Lipid-A-disaccharide synthase (lpxB), Pseudomonas putida

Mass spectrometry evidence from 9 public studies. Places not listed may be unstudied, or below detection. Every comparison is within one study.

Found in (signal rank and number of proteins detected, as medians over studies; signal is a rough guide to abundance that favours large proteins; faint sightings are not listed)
- cultured cells | rank 1200 of 2000 (9 studies, middle half 1100 to 1400)

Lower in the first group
- 24 h vs 8 h in deepwell plates [Pseudomonas putida KT2440 engineered strain 2595]: 7.4-fold (n=3)
- 48 h vs 8 h in deepwell plates [Pseudomonas putida KT2440 engineered strain 2595]: 5.7-fold (n=3)
- 24 h vs 8 h in tubes [Pseudomonas putida KT2440 engineered strain 2595]: 2.8-fold (n=3)
- 48 h vs 8 h in tubes [Pseudomonas putida KT2440 engineered strain 2595]: 2.9-fold (n=3)
- CRISPRi PP_0368+PP_0437 vs control strain [Pseudomonas putida KT2440 CRISPRi strains engineered for isoprenol production]: 3.1-fold (n=3)
- CRISPRi PP_0812+PP_0815+PP_4189 vs control strain [Pseudomonas putida KT2440 CRISPRi strains engineered for isoprenol production]: 6.4-fold (n=3)